**VPS52, VPS52 subunit of GARP complex, Chlorocebus sabaeus**

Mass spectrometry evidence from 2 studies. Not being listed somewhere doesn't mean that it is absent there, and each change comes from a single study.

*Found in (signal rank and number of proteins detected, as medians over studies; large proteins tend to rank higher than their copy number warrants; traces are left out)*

Vero E6 cells (Chlorocebus sabaeus with Severe acute respiratory syndrome coronavirus 2): #2600 of 6100 (1 study)
Vero E6 cells: #2600 of 6100 (1 study)
COS-7 cells: #3700 of 7900 (1 study)